== CHLRE_06g308500v5 (Carbamoyl phosphate synthase arginine-specific small chain) in Chlamydomonas reinhardtii ==

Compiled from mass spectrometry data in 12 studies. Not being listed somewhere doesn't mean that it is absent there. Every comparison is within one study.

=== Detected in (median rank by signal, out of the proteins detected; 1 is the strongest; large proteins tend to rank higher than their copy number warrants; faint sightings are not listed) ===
• cultured cells  #440 of 2600 (11 studies, middle half 310 to 550)

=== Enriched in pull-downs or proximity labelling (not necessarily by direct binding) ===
• anti-HA pull-downs of plastid ribosomes (uL5c-HA) from Chlamydomonas reinhardtii CC-1690 cells vs anti-HA pull-downs from Chlamydomonas reinhardtii CC-1690 cells without HA-tagged protein | uL5c-HA pull-down vs untagged control, both at 25 °C | 8.5-fold (n=3)
• anti-HA pull-downs of plastid ribosomes (uL5c-HA) from Chlamydomonas reinhardtii CC-1690 cells vs anti-HA pull-downs from Chlamydomonas reinhardtii CC-1690 cells without HA-tagged protein | uL5c-HA pull-down vs untagged control, both after 15 min at 40 °C | 4.6-fold (n=3)
• anti-HA pull-downs of plastid ribosomes (uL5c-HA) from Chlamydomonas reinhardtii CC-1690 cells vs anti-HA pull-downs from Chlamydomonas reinhardtii CC-1690 cells without HA-tagged protein | uL5c-HA pull-down vs untagged control, both after 180 min at 40 °C | 32-fold (n=3)